Title: PE O-39:6

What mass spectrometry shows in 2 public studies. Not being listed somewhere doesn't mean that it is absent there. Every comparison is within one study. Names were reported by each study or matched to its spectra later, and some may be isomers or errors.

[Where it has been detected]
- epididymal adipose tissue (Mus musculus) | 1 study
- cerebral cortex (Mus musculus) | 1 study
- skeletal muscle (Mus musculus) | 1 study

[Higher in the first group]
- cerebral cortex of male C57BL/6J mice | aged (112 weeks) vs young (8 weeks) | 2.3x (n=5)